## tktA Transketolase, Pseudomonas aeruginosa

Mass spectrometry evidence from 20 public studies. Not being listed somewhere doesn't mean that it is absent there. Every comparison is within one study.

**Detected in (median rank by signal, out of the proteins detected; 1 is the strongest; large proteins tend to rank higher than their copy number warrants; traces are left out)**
- cultured cells (Pseudomonas aeruginosa with Pseudomonas phage WCHPA-P1) | rank 48 of 3400 (1 study)
- cultured cells (Pseudomonas aeruginosa with Pseudomonas phage phiKZ) | rank 120 of 3000 (2 studies, 110 to 130)
- cultured cells | rank 200 of 2700 (14 studies, middle half 140 to 240)
- intracellular in epithelial cells (Pseudomonas aeruginosa with Homo sapiens) | rank 290 of 4200 (1 study)
- pellicle biofilm | rank 450 of 1800 (1 study)

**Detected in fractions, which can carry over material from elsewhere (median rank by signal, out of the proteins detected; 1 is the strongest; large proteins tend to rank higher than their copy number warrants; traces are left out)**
- cultured cells, cell surface | rank 32 of 930 (1 study)
- cultured cells, soluble fraction | rank 150 of 2200 (1 study)
- cultured cells, extracellular vesicles | rank 340 of 1800 (1 study)

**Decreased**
- Pseudomonas aeruginosa clinical isolate LESB58 grown in cation-adjusted Mueller-Hinton broth | carbenicillin (4 h) vs untreated 4 h control | 1.7× (n=4)

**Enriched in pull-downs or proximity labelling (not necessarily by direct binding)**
- pull-downs from Pseudomonas aeruginosa PAO1 lysate with immobilized DXPS-ABP 1 adducts | DXPS-ABP 1 adduct pull-down vs biotin control | 5.2× (n=3, technical repeats)